# Oryza sativa Os09g0402100, DNA binding protein PF1

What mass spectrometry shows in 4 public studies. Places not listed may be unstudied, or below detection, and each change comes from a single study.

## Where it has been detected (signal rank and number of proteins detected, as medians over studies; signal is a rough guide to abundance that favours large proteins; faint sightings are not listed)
* seedling — rank 490 of 4200 (1 study)
* leaf — rank 780 of 6800 (2 studies, 670 to 890)
* cultured cells — rank 860 of 1900 (1 study)